== Bacillus subtilis yhfI Probable metallo-hydrolase YhfI ==

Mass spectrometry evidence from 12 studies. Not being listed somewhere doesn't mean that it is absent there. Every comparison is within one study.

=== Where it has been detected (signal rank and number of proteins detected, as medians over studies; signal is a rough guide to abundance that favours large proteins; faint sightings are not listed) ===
- spores: rank 360 of 1500 (2 studies, 270 to 440)
- spores and germinating cells: rank 440 of 1500 (1 study)
- cultured cells: rank 590 of 1600 (8 studies, middle half 460 to 830)
- pellicle biofilm: rank 780 of 2500 (1 study)

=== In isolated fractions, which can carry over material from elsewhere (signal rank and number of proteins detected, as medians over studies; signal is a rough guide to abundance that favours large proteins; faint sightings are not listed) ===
- cultured cells, soluble fraction: rank 420 of 1700 (1 study)

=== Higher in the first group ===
- 3% ethanol (60 min) vs untreated — Bacillus subtilis PY79 wild-type cells — 3.6× (n=3)
- 3% ethanol (60 min) vs untreated, in stressosome deletion strain — Bacillus subtilis PY79 cells with clean deletion of rsbRA-rsbS and all other stressosome components — 2× (n=3)
- 3% ethanol (60 min) vs untreated, in rsbRA/rsbS stop-codon strain — Bacillus subtilis PY79 cells with stop codons in rsbRA and rsbS and deletion of other stressosome components — 2.4× (n=3)
- 15 min at 54 °C vs before heat shock, ymcA deletion — Bacillus subtilis cultures grown in LB medium at 37 °C — 3.5× (n=3)
- 30 min at 54 °C vs before heat shock, ymcA deletion — Bacillus subtilis cultures grown in LB medium at 37 °C — 2.8× (n=3)
- transition phase vs late exponential phase, ymcA deletion — Bacillus subtilis 168 cells grown in LB — 1.6× (n=4)
- transition phase vs late exponential phase, (p)ppGpp0 mutant — Bacillus subtilis 168 cells grown in LB — 3.7× (n=4)
- transition phase vs late exponential phase, (p)ppGpp0 ymcA double mutant — Bacillus subtilis 168 cells grown in LB — 1.6× (n=4)

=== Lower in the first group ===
- moderate high-pressure superdormant spores vs initial dormant spores — spores of Bacillus subtilis strain PS533 — 1.5× (n=4)